== TMEM87A, TMEM87A protein in Bos taurus ==

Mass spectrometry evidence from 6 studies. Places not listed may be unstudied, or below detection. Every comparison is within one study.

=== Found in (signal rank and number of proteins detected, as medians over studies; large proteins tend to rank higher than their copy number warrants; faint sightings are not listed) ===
4-6 cell embryo; no. 1000 of 1600 (1 study)
blastocyst; no. 1400 of 2300 (1 study)
cumulus cells; no. 1400 of 2100 (1 study)
granulosa cells; no. 2000 of 4100 (1 study)
submandibular gland; no. 2200 of 3100 (1 study)
testis; no. 2800 of 4400 (1 study)